# carA, Carbamoyl phosphate synthase small chain, Streptococcus pneumoniae

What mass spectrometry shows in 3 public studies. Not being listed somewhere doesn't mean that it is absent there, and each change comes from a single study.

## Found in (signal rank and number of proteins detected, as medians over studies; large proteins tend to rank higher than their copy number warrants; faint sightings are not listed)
cultured cells | no. 620 of 1100 (3 studies, 470 to 740)

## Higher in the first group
Streptococcus pneumoniae strain BHN100 cultured to exponential phase; in vivo-mimicking metal medium (IVM-CDM) vs standard CDM: 2.1x (n=3)
Streptococcus pneumoniae strain BHN418 cultured to exponential phase; in vivo-mimicking metal medium (IVM-CDM) vs standard CDM: 1.8x (n=3)
Streptococcus pneumoniae serotype 2 strain D39 cells; SPD_0839 overexpression vs empty plasmid control: 2x (n=3)